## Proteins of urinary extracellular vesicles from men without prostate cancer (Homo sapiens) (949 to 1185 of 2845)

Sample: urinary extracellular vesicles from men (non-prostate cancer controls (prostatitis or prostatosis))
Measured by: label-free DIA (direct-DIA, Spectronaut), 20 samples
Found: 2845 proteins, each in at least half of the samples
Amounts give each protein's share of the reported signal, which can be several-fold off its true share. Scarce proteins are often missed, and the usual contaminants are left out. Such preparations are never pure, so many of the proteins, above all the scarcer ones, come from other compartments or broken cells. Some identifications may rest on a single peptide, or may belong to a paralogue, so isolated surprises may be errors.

NSFL1C (NSFL1 cofactor p47): 0.023%, known location: nucleus and Golgi; IGKV2-24 (Immunoglobulin kappa variable 2-24): 0.023%, known location: secreted and cell membrane; YES1 (Tyrosine-protein kinase Yes): 0.023%, known location: cell membrane and cytoplasm; CAPN5 (Calpain-5): 0.023%; PSMB4 (Proteasome subunit beta type-4): 0.023%, known location: cytoplasm and nucleus; ST6GAL1 (Beta-galactoside alpha-2,6-sialyltransferase 1): 0.023%, known location: Golgi and secreted; IGLV2-18 (Immunoglobulin lambda variable 2-18): 0.023%, known location: secreted and cell membrane; FLVCR2 (Choline/ethanolamine transporter FLVCR2): 0.022%, known location: cell membrane and mitochondrion; EEF1G (Elongation factor 1-gamma): 0.022%; NUBP1 (Cytosolic Fe-S cluster assembly factor NUBP1): 0.022%, known location: cytoplasm and nucleus; ITGAV (Integrin alpha-V): 0.022%, known location: cell membrane and cell junction; IGF1 (Insulin-like growth factor 1): 0.022%, known location: secreted; RBP5 (Retinol-binding protein 5): 0.022%, known location: cytoplasm; DNPH1 (5-hydroxymethyl-dUMP N-hydrolase): 0.022%, known location: cytoplasm and nucleus; HPN (Serine protease hepsin): 0.022%, known location: cell membrane and apical cell membrane; UMAD1 (UBAP1-MVB12-associated (UMA)-domain containing protein 1): 0.022%; ATP6V1D (V-type proton ATPase subunit D): 0.022%, known location: membrane and cytoplasmic vesicle; PCBD1 (Pterin-4-alpha-carbinolamine dehydratase): 0.022%, known location: cytoplasm and nucleus; PITPNA (Phosphatidylinositol transfer protein alpha isoform): 0.022%, known location: cytoplasm and nucleus; EEF2 (Elongation factor 2): 0.022%, known location: cytoplasm and nucleus; CTSZ (Cathepsin Z): 0.022%, known location: lysosome; FCGBP (IgGFc-binding protein): 0.022%, known location: secreted; SIRPA (Tyrosine-protein phosphatase non-receptor type substrate 1): 0.022%, known location: membrane; ENPP6 (Glycerophosphocholine cholinephosphodiesterase ENPP6): 0.022%, known location: cell membrane; SARG (Specifically androgen-regulated gene protein): 0.022%, known location: cytoplasm; FCN2 (Ficolin-2): 0.022%, known location: secreted; AKAP9 (A-kinase anchoring protein 9): 0.022%; LAMTOR1 (Ragulator complex protein LAMTOR1): 0.022%, known location: lysosome and late endosome membrane; VPS29 (Vacuolar protein sorting-associated protein 29): 0.022%, known location: cytoplasm and membrane.
NAPRT (Nicotinate phosphoribosyltransferase): 0.022%, known location: cytoplasm and cytosol; CLIC5 (Chloride intracellular channel protein 5): 0.022%, known location: cytoplasm and cytoskeleton; PTGES3 (Prostaglandin E synthase 3): 0.022%, known location: cytoplasm; BCAM (Basal cell adhesion molecule): 0.022%, known location: cell membrane; CORO1B (Coronin-1B): 0.022%, known location: cytoplasm and cytoskeleton; PSMB7 (Proteasome subunit beta type-7): 0.022%, known location: cytoplasm and nucleus; RAB29 (Ras-related protein Rab-7L1): 0.022%, known location: cell membrane and cytoplasm; PF4 (Platelet factor 4): 0.022%, known location: secreted; B4E1Z4 (Complement C2): 0.022%; PTPRJ (Receptor-type tyrosine-protein phosphatase eta): 0.022%, known location: cell membrane and cell projection; PRPS1 (Ribose-phosphate pyrophosphokinase 1): 0.022%; SEMA4B (Semaphorin-4B): 0.022%, known location: membrane; QPCT (Glutaminyl-peptide cyclotransferase): 0.022%, known location: secreted; AKR7A3 (Aldo-keto reductase family 7 member A3): 0.022%, known location: cytoplasm; MITD1 (MIT domain-containing protein 1): 0.022%, known location: late endosome membrane and midbody; GNB4 (Guanine nucleotide-binding protein subunit beta-4): 0.022%; P2RX4 (P2X purinoceptor 4): 0.022%, known location: cell membrane and lysosome; STMN1 (Stathmin): 0.022%, known location: cytoplasm and cytoskeleton; AKR1B1 (Aldo-keto reductase family 1 member B1): 0.022%, known location: cytoplasm; HLA-DRB1 (HLA class II histocompatibility antigen, DRB1 beta chain): 0.022%, known location: cell membrane and endoplasmic reticulum; KLK2 (Kallikrein-2): 0.022%; TINAGL1 (Tubulointerstitial nephritis antigen-like): 0.022%, known location: secreted; PSMD5 (26S proteasome non-ATPase regulatory subunit 5): 0.022%; CCT6A (T-complex protein 1 subunit zeta): 0.022%, known location: cytoplasm; F11R (Junctional adhesion molecule A): 0.022%, known location: cell junction and tight junction; TSPAN8 (Tetraspanin-8): 0.022%, known location: cell membrane; PTPRM (Receptor-type tyrosine-protein phosphatase mu): 0.022%, known location: cell membrane; WASL (Actin nucleation-promoting factor WASL): 0.022%, known location: cytoplasm and cytoskeleton; KLK11 (Kallikrein-11): 0.022%, known location: secreted and Golgi.
LHPP (Phospholysine phosphohistidine inorganic pyrophosphate phosphatase): 0.021%, known location: cytoplasm and nucleus; SNF8 (Vacuolar-sorting protein SNF8): 0.021%, known location: cytoplasm and endosome membrane; CLSTN1 (Calsyntenin 1): 0.021%; C1QC (Complement C1q subcomponent subunit C): 0.021%, known location: secreted and cell surface; AK1 (Adenylate kinase isoenzyme 1): 0.021%, known location: cytoplasm; GSTM4 (Glutathione S-transferase Mu 4): 0.021%, known location: cytoplasm; CCT7 (T-complex protein 1 subunit eta): 0.021%, known location: cytoplasm; GSTT1 (Glutathione S-transferase theta-1): 0.021%, known location: cytoplasm; SPINT1 (Kunitz-type protease inhibitor 1): 0.021%, known location: secreted and cytoplasm; OXSR1 (Serine/threonine-protein kinase OSR1): 0.021%, known location: cytoplasm; CETP (Cholesteryl ester transfer protein): 0.021%, known location: secreted; ATP6V0A4 (V-type proton ATPase 116 kDa subunit a 4): 0.021%, known location: apical cell membrane and basolateral cell membrane; FAT4 (Protocadherin Fat 4): 0.021%; RHOC (Rho-related GTP-binding protein RhoC): 0.021%, known location: cell membrane and cleavage furrow; HS6ST2 (Heparan-sulfate 6-O-sulfotransferase 2): 0.021%, known location: membrane; RAN (GTP-binding nuclear protein Ran): 0.021%, known location: nucleus and cytoplasm; RPL7A (Large ribosomal subunit protein eL8): 0.021%, known location: cytoplasm; SLC39A1 (Zinc transporter ZIP1): 0.021%, known location: cell membrane and endoplasmic reticulum; CNTN4 (Contactin-4): 0.021%, known location: cell membrane and secreted; ITFG1 (T-cell immunomodulatory protein): 0.021%, known location: secreted and membrane; CAPN2 (Calpain-2 catalytic subunit): 0.021%, known location: cytoplasm and cell membrane; IGKV3-7 (Probable non-functional immunoglobulin kappa variable 3-7): 0.021%, known location: secreted and cell membrane; LMBRD1 (Lysosomal cobalamin transport escort protein LMBD1): 0.021%, known location: endoplasmic reticulum and lysosome; PTPRF (Receptor-type tyrosine-protein phosphatase F): 0.021%, known location: membrane; CPPED1 (Serine/threonine-protein phosphatase CPPED1): 0.021%, known location: cytoplasm; FGFR3 (receptor protein-tyrosine kinase): 0.021%; CAP1 (Adenylyl cyclase-associated protein 1): 0.021%, known location: cell membrane; H1-0 (Histone H1.0): 0.021%, known location: nucleus and chromosome; FAH (Fumarylacetoacetase): 0.021%.
PSMC6 (26S proteasome regulatory subunit 10B): 0.021%, known location: cytoplasm and nucleus; IGFALS (Insulin-like growth factor-binding protein complex acid labile subunit): 0.021%, known location: secreted and extracellular space; GALK1 (Galactokinase): 0.021%; C3 (Complement C3): 0.021%, known location: secreted and cell surface; PSMD4 (26S proteasome non-ATPase regulatory subunit 4): 0.021%; NAAA (N-acylethanolamine-hydrolyzing acid amidase): 0.021%, known location: lysosome and membrane; GRHPR (Glyoxylate reductase/hydroxypyruvate reductase): 0.021%; RPS18 (Small ribosomal subunit protein uS13): 0.021%, known location: cytoplasm; CCN5 (CCN family member 5): 0.021%, known location: secreted; LAMTOR3 (Ragulator complex protein LAMTOR3): 0.021%, known location: late endosome membrane; IL1RAP (Interleukin-1 receptor accessory protein): 0.021%, known location: cell membrane and secreted; SEMA7A (Semaphorin-7A): 0.021%, known location: cell membrane; ATIC (Bifunctional purine biosynthesis protein ATIC): 0.021%, known location: cytoplasm and cytosol; MENT (Protein MENT): 0.021%, known location: secreted; ZDHHC1 (Palmitoyltransferase): 0.021%; PSMB2 (Proteasome subunit beta type-2): 0.021%, known location: cytoplasm and nucleus; B3GNT2 (N-acetyllactosaminide beta-1,3-N-acetylglucosaminyltransferase 2): 0.021%, known location: Golgi; PCDH12 (Protocadherin-12): 0.021%, known location: cell membrane and cell junction; F3 (Tissue factor): 0.021%, known location: membrane and secreted; AP1B1 (AP-1 complex subunit beta-1): 0.021%, known location: Golgi and cytoplasmic vesicle; BST2 (Bone marrow stromal antigen 2): 0.021%, known location: Golgi and cell membrane; GATM (Glycine amidinotransferase, mitochondrial): 0.02%, known location: mitochondrion and cytoplasm; SERPINB6 (Serpin B6): 0.02%, known location: cytoplasm; ATOX1 (Copper transport protein ATOX1): 0.02%; MXRA5 (Matrix-remodeling-associated protein 5): 0.02%, known location: secreted; PTPRK (Receptor-type tyrosine-protein phosphatase kappa): 0.02%, known location: cell junction and adherens junction; STX3 (Syntaxin-3): 0.02%, known location: apical cell membrane and nucleus; GPD1L (Glycerol-3-phosphate dehydrogenase 1-like protein): 0.02%, known location: cytoplasm; DCBLD2 (Discoidin, CUB and LCCL domain-containing protein 2): 0.02%, known location: membrane.
FMOD (Fibromodulin): 0.02%, known location: secreted and extracellular space; GOLM1 (Golgi membrane protein 1): 0.02%, known location: Golgi; SMS (Spermine synthase): 0.02%; GP2 (Pancreatic secretory granule membrane major glycoprotein GP2): 0.02%, known location: zymogen granule membrane and secreted; RAB8B (Ras-related protein Rab-8B): 0.02%, known location: cell membrane and cytoplasmic vesicle; CLMP (CXADR-like membrane protein): 0.02%, known location: cell junction and tight junction; TLR2 (Toll-like receptor 2): 0.02%, known location: membrane and cytoplasmic vesicle; RNPEP (Aminopeptidase B): 0.02%, known location: secreted; RGMA (Repulsive guidance molecule A): 0.02%, known location: cell membrane; MCTS1 (Malignant T-cell-amplified sequence 1): 0.02%, known location: cytoplasm; SDC2 (Syndecan-2): 0.02%, known location: membrane; CCL18 (C-C motif chemokine 18): 0.02%, known location: secreted; ALDH7A1 (Alpha-aminoadipic semialdehyde dehydrogenase): 0.02%, known location: cytoplasm and cytosol; SLC22A8 (Organic anion transporter 3): 0.02%, known location: basolateral cell membrane; PTER (N-acetyltaurine hydrolase): 0.02%, known location: cytoplasm and cytosol; IQGAP1 (Ras GTPase-activating-like protein IQGAP1): 0.02%, known location: cell membrane and nucleus; AP2S1 (AP-2 complex subunit sigma): 0.02%, known location: cell membrane and membrane; PCDHA12 (Protocadherin alpha-12): 0.02%, known location: cell membrane; RPL23A (Large ribosomal subunit protein uL23): 0.02%, known location: cytoplasm and nucleus; CCT2 (T-complex protein 1 subunit beta): 0.02%, known location: cytoplasm; AOX1 (Aldehyde oxidase): 0.02%, known location: cytoplasm; SNED1 (Sushi, nidogen and EGF-like domain-containing protein 1): 0.02%, known location: secreted and extracellular space; SLC6A19 (Sodium-dependent neutral amino acid transporter B(0)AT1): 0.02%, known location: cell membrane and apical cell membrane; UGDH (UDP-glucose 6-dehydrogenase): 0.02%; VPS25 (Vacuolar protein-sorting-associated protein 25): 0.02%, known location: cytoplasm and endosome membrane; VPS37B (Vacuolar protein sorting-associated protein 37B): 0.02%, known location: late endosome membrane; SULT1C2 (Sulfotransferase 1C2): 0.02%, known location: cytoplasm and lysosome; NQO2 (Ribosyldihydronicotinamide dehydrogenase [quinone]): 0.02%, known location: cytoplasm; F6TLX2: 0.02%.
P4HB (Protein disulfide-isomerase): 0.02%, known location: endoplasmic reticulum and melanosome; BPNT1 (3'(2'),5'-bisphosphate nucleotidase 1): 0.02%; PAK2 (Serine/threonine-protein kinase PAK 2): 0.02%, known location: cytoplasm and nucleus; SIL1 (Nucleotide exchange factor SIL1): 0.02%, known location: endoplasmic reticulum; HEXA (Beta-hexosaminidase subunit alpha): 0.02%, known location: lysosome; H2AC11/H2AC20/H2AC18/… (Histone H2A type 1): 0.02%, known location: nucleus and chromosome; YWHAH (14-3-3 protein eta): 0.02%; PSMB6 (Proteasome subunit beta type-6): 0.02%, known location: cytoplasm and nucleus; ARPC2 (Actin-related protein 2/3 complex subunit 2): 0.02%, known location: cytoplasm and cytoskeleton; TMEM132A (Transmembrane protein 132A): 0.02%, known location: Golgi and endoplasmic reticulum; PPP2R1A (Serine/threonine-protein phosphatase 2A 65 kDa regulatory subunit A alpha isoform): 0.02%, known location: cytoplasm and nucleus; ACTN1 (Alpha-actinin-1): 0.02%, known location: cytoplasm and cytoskeleton; TMEM106B (Transmembrane protein 106B): 0.02%, known location: late endosome membrane and lysosome; CD151 (CD151 antigen): 0.02%, known location: cell membrane; PEF1 (Peflin): 0.02%, known location: cytoplasm and endoplasmic reticulum; LNPEP (Leucyl-cystinyl aminopeptidase): 0.02%, known location: cell membrane and secreted; MSRA (Mitochondrial peptide methionine sulfoxide reductase): 0.02%, known location: mitochondrion and cytoplasm; RAB35 (Ras-related protein Rab-35): 0.02%, known location: cell membrane and membrane; FN3K (Fructosamine-3-kinase): 0.02%; PILRA (Paired immunoglobin like type 2 receptor alpha): 0.019%; ART4 (NAD(P)(+)--arginine ADP-ribosyltransferase): 0.019%; GC (Vitamin D-binding protein): 0.019%, known location: secreted; GSTZ1 (Maleylacetoacetate isomerase): 0.019%, known location: cytoplasm; BLVRA (Biliverdin reductase A): 0.019%, known location: cytoplasm and cytosol; SLC35F6 (Solute carrier family 35 member F6): 0.019%, known location: mitochondrion and lysosome; GNG7 (Guanine nucleotide-binding protein G(I)/G(S)/G(O) subunit gamma-7): 0.019%, known location: cell membrane; POTEI (POTE ankyrin domain family member I): 0.019%; PSME2 (Proteasome activator complex subunit 2): 0.019%; CA14 (Carbonic anhydrase 14): 0.019%, known location: membrane.
RECK (Reversion-inducing cysteine-rich protein with Kazal motifs): 0.019%, known location: cell membrane; RNASE4 (Ribonuclease 4): 0.019%, known location: secreted; TP53I3 (Quinone oxidoreductase PIG3): 0.019%; TUBB3 (Tubulin beta-3 chain): 0.019%, known location: cytoplasm and cytoskeleton; SCRN1 (Secernin-1): 0.019%, known location: cytoplasm; ATP6V0A1 (V-type proton ATPase 116 kDa subunit a 1): 0.019%, known location: cytoplasmic vesicle and clathrin-coated vesicle membrane; PDXP (Chronophin): 0.019%, known location: cytoplasm and cytosol; VNN1 (Pantetheinase): 0.019%, known location: cell membrane; RANBP1 (Ran-specific GTPase-activating protein): 0.019%; DYNLL2 (Dynein light chain 2, cytoplasmic): 0.019%, known location: cytoplasm and cytoskeleton; PLOD3 (Multifunctional procollagen lysine hydroxylase and glycosyltransferase LH3): 0.019%, known location: rough endoplasmic reticulum and endoplasmic reticulum; ITIH5 (Inter-alpha-trypsin inhibitor heavy chain 5): 0.019%; AMN (Protein amnionless): 0.019%, known location: apical cell membrane and cell membrane; SELENOP (Selenoprotein P): 0.019%, known location: secreted; COL8A1 (Collagen alpha-1(VIII) chain): 0.019%, known location: secreted and extracellular space; NEO1 (Neogenin): 0.019%, known location: cell membrane; CCT8 (T-complex protein 1 subunit theta): 0.019%, known location: cytoplasm and cytoskeleton; PCK1 (Phosphoenolpyruvate carboxykinase, cytosolic [GTP]): 0.019%, known location: cytoplasm and cytosol; ESAM (Endothelial cell-selective adhesion molecule): 0.019%, known location: cell junction and adherens junction; HLA-DRA (HLA class II histocompatibility antigen, DR alpha chain): 0.019%, known location: cell membrane and endoplasmic reticulum; RACK1 (Small ribosomal subunit protein RACK1): 0.019%, known location: cell membrane and cytoplasm; ARMC5 (Armadillo repeat-containing protein 5): 0.019%, known location: nucleus and chromosome; DMKN (Dermokine): 0.019%, known location: secreted; PTK7 (Inactive tyrosine-protein kinase 7): 0.019%, known location: membrane and cell junction; KL (Klotho): 0.019%, known location: cell membrane and apical cell membrane; OTUB1 (Ubiquitin thioesterase OTUB1): 0.019%, known location: cytoplasm; VPS36 (Vacuolar protein-sorting-associated protein 36): 0.019%, known location: cytoplasm and endosome; DNAJC5 (DnaJ homolog subfamily C member 5): 0.019%, known location: cytoplasm and cytosol; APLP2 (Amyloid beta precursor like protein 2): 0.019%, known location: cell membrane and nucleus.
ITGA3 (Integrin alpha-3): 0.019%, known location: cell membrane and cell projection; CSPG4 (Chondroitin sulfate proteoglycan 4): 0.019%, known location: cell membrane and apical cell membrane; ADAM33 (Disintegrin and metalloproteinase domain-containing protein 33): 0.019%, known location: membrane; RAB2A (Ras-related protein Rab-2A): 0.019%, known location: endoplasmic reticulum and melanosome; PCOLCE2 (Procollagen C-endopeptidase enhancer 2): 0.019%, known location: secreted; RAB27B (Ras-related protein Rab-27B): 0.019%, known location: membrane and late endosome; PAFAH1B1 (Platelet-activating factor acetylhydrolase IB subunit beta): 0.019%, known location: cytoplasm and cytoskeleton; OSTM1 (Osteopetrosis-associated transmembrane protein 1): 0.019%, known location: lysosome; ARL13B (ADP-ribosylation factor-like protein 13B): 0.019%, known location: cell projection and cilium membrane; PRH1 (Salivary acidic proline-rich phosphoprotein 1/2): 0.019%, known location: secreted; CPB2 (Carboxypeptidase B2): 0.019%, known location: secreted; CFL2 (Cofilin-2): 0.019%, known location: nucleus and cytoplasm; GALNT18 (Polypeptide N-acetylgalactosaminyltransferase 18): 0.019%, known location: Golgi; PPCS (Phosphopantothenate--cysteine ligase): 0.019%; PRKAR1A (cAMP-dependent protein kinase type I-alpha regulatory subunit): 0.019%, known location: cell membrane; PCDHB3 (Protocadherin beta-3): 0.018%, known location: cell membrane; SLC22A11 (Solute carrier family 22 member 11): 0.018%, known location: cell membrane and apical cell membrane; RHOF (Rho-related GTP-binding protein RhoF): 0.018%, known location: cell membrane and cytoplasm; NHLRC3 (NHL repeat-containing protein 3): 0.018%, known location: secreted; PDXK (Pyridoxal kinase): 0.018%, known location: cytoplasm and cytosol; CMPK1 (UMP-CMP kinase): 0.018%, known location: nucleus and cytoplasm; C4A (Complement C4-A): 0.018%, known location: secreted and synapse; IFT25 (Intraflagellar transport protein 25 homolog): 0.018%, known location: cell projection and cilium; PACSIN2 (Protein kinase C and casein kinase substrate in neurons protein 2): 0.018%, known location: cytoplasm and cytoskeleton; ACSL4 (Long-chain-fatty-acid--CoA ligase 4): 0.018%, known location: mitochondrion and peroxisome; MYDGF (Myeloid-derived growth factor): 0.018%, known location: secreted and endoplasmic reticulum; NAPA (Alpha-soluble NSF attachment protein): 0.018%, known location: cell membrane; TFIP11 (Tuftelin-interacting protein 11): 0.018%, known location: cytoplasm and nucleus; CAPNS1 (Calpain small subunit 1): 0.018%, known location: cytoplasm and cell membrane.
DECR1 (2,4-dienoyl-CoA reductase [(3E)-enoyl-CoA-producing], mitochondrial): 0.018%, known location: mitochondrion; NCSTN (Nicastrin): 0.018%, known location: membrane and cytoplasmic vesicle membrane; MVP (Major vault protein): 0.018%, known location: cytoplasm and nucleus; STXBP2 (Syntaxin-binding protein 2): 0.018%; MAT2A (S-adenosylmethionine synthase isoform type-2): 0.018%.